## Urine metabolites of Swiss Webster mice mono-colonized with Citrobacter portucalensis

Germ-free male Swiss Webster mice were colonized with Citrobacter portucalensis, a facultatively anaerobic enterobacterium, and sampled nine days later. Urine was extracted in methanol. Small molecules were identified by matching retention time and mass to a library of authentic standards.

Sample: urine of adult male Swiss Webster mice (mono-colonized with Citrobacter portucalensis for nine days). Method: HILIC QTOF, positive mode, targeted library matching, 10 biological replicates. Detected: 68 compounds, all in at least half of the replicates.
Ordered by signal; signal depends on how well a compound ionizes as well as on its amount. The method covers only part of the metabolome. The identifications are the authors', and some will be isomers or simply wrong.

{"Molecule": "Choline", "Found in": "10/10"}
{"Molecule": "1-Methylnicotinamide", "Found in": "10/10"}
{"Molecule": "Trigonelline", "Found in": "10/10"}
{"Molecule": "Carnitine", "Found in": "10/10"}
{"Molecule": "Creatinine", "Found in": "5/10"}
{"Molecule": "Betaine", "Found in": "10/10"}
{"Molecule": "Creatine", "Found in": "10/10"}
{"Molecule": "1-Methylguanidine", "Found in": "10/10"}
{"Molecule": "4-Guanidinobutanoic acid", "Found in": "10/10"}
{"Molecule": "N6,N6,N6-Trimethyllysine", "Found in": "10/10"}
{"Molecule": "Trimethylamine N-oxide", "Found in": "10/10"}
{"Molecule": "Glycerophosphocholine", "Found in": "10/10"}
{"Molecule": "Thiamine", "Found in": "10/10"}
{"Molecule": "Acetylcarnitine", "Found in": "10/10"}
{"Molecule": "Alanine", "Found in": "10/10"}
{"Molecule": "Guanidinoacetic acid", "Found in": "10/10"}
{"Molecule": "Arginine", "Found in": "10/10"}
{"Molecule": "Nicotinamide", "Found in": "5/10"}
{"Molecule": "N-Acetyllysine", "Found in": "10/10"}
{"Molecule": "Imidazoleacetic acid", "Found in": "10/10"}
{"Molecule": "Cytosine", "Found in": "10/10"}
{"Molecule": "Xanthurenic acid", "Found in": "10/10"}
{"Molecule": "Homocitrulline", "Found in": "5/10"}
{"Molecule": "Histamine", "Found in": "10/10"}
{"Molecule": "Kynurenic acid", "Found in": "10/10"}
{"Molecule": "Riboflavin", "Found in": "10/10"}
{"Molecule": "Spermine", "Found in": "10/10"}
{"Molecule": "Putrescine", "Found in": "10/10"}
{"Molecule": "Cadaverine", "Found in": "10/10"}
{"Molecule": "Lysine", "Found in": "10/10"}
{"Molecule": "5-Methylcytosine", "Found in": "10/10"}
{"Molecule": "Adenosine", "Found in": "10/10"}
{"Molecule": "Glutamine", "Found in": "10/10"}
{"Molecule": "Phenylalanine", "Found in": "5/10"}
{"Molecule": "Agmatine", "Found in": "10/10"}
{"Molecule": "Ornithine", "Found in": "10/10"}
{"Molecule": "3-Methyladenine", "Found in": "10/10"}
{"Molecule": "Mannosamine", "Found in": "5/10"}
{"Molecule": "Adipic acid", "Found in": "10/10"}
{"Molecule": "Indole-3-acetaldehyde", "Found in": "10/10"}
{"Molecule": "2-Aminophenol", "Found in": "10/10"}
{"Molecule": "Suberylglycine", "Found in": "5/10"}
{"Molecule": "Octanoylglycine", "Found in": "5/10"}
{"Molecule": "5-Methoxyindole-3-acetic acid", "Found in": "5/10"}
{"Molecule": "Tricarballylic acid", "Found in": "5/10"}
{"Molecule": "Threonine", "Found in": "5/10"}
{"Molecule": "Asparagine", "Found in": "5/10"}
{"Molecule": "Kynurenine", "Found in": "10/10"}
{"Molecule": "Glycine", "Found in": "5/10"}
{"Molecule": "Serine", "Found in": "5/10"}
{"Molecule": "Histidine", "Found in": "5/10"}
{"Molecule": "Phenylethanolamine", "Found in": "5/10"}
{"Molecule": "Raffinose", "Found in": "10/10"}
{"Molecule": "Arabitol", "Found in": "5/10"}
{"Molecule": "Tryptophan", "Found in": "5/10"}
{"Molecule": "Cystathionine", "Found in": "10/10"}
{"Molecule": "Catechol", "Found in": "5/10"}
{"Molecule": "Glutamic acid", "Found in": "5/10"}
{"Molecule": "N-Acetylputrescine", "Found in": "5/10"}
{"Molecule": "Indoxyl sulfate", "Found in": "5/10"}
{"Molecule": "3-Methylsalicylic acid", "Found in": "5/10"}
{"Molecule": "5-Valerolactone", "Found in": "5/10"}
{"Molecule": "Indoleacetic acid", "Found in": "10/10"}
{"Molecule": "3-Chlorotyrosine", "Found in": "5/10"}
{"Molecule": "Sorbic acid", "Found in": "5/10"}
{"Molecule": "4-Hydroxybenzaldehyde", "Found in": "5/10"}
{"Molecule": "Ophthalmic acid", "Found in": "5/10"}
{"Molecule": "Inosine", "Found in": "5/10"}

Choline, methylated nicotinamide derivatives, carnitine, creatinine, betaine and creatine lead the list. Trimethylamine N-oxide is present; it forms when bacteria convert choline or carnitine to trimethylamine and the liver then oxidizes it.